== Bos taurus RBM3, RNA binding motif protein 3 ==

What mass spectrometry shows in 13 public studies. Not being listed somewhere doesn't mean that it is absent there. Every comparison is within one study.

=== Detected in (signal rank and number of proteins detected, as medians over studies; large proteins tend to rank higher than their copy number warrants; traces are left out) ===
• granulosa cells — #300 of 4100 (1 study)
• myoblasts — #470 of 4800 (1 study)
• endometrial epithelial cells — #280 of 1700 (1 study)
• testis — #470 of 4400 (1 study)
• corpus luteum — #360 of 1700 (1 study)
• anterior pituitary — #760 of 3800 (1 study)
• cumulus cells — #850 of 2100 (1 study)
• MDBK cells — #1200 of 3100 (1 study)
• MDBK cells (Bos taurus with Caprine alphaherpesvirus 1) — #1200 of 3100 (1 study)
• embryo — #1100 of 1700 (1 study)
• peripheral blood lymphocytes — #1300 of 1900 (1 study)
• arcuate nucleus — #2200 of 4300 (1 study)
• kidney — #2500 of 5200 (1 study)

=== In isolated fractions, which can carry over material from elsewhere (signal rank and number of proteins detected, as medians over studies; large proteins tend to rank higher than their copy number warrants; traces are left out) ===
• ovarian medulla, decellularized extracellular matrix — #520 of 2200 (1 study)
• endometrium, decellularized extracellular matrix — #580 of 1900 (1 study)

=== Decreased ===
• corpus luteum of German Fleckvieh dairy cows; pregnancy month >7 vs month 1-2: 2.6-fold (n=8)
• primary bovine myoblast lines derived from skeletal muscle and expanded in culture; conventional differentiation medium vs undifferentiated myoblasts in myoblast medium: 1.6-fold (n=2)

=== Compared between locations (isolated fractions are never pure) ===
• Bos taurus decellularized extracellular matrix; ovarian cortex vs ovarian medulla: 1.8-fold lower (n=10)